Cryptococcus neoformans CNAG_02285 (Nucleoside diphosphate kinase)

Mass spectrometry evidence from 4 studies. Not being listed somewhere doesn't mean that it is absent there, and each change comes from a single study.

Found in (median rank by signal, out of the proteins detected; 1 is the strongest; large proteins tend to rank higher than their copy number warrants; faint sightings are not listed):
- cultured cells [#120 of 2700 (3 studies, 120 to 170)]

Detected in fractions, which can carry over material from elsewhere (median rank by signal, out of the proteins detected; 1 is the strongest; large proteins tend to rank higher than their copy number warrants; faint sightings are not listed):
- cultured cells, cytoplasm [#110 of 820 (1 study)]

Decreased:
- DMEM at 37°C and 5% CO2 vs YPD at 30°C, wild type, in Cryptococcus neoformans KN99 cells: 5.3-fold (n=4)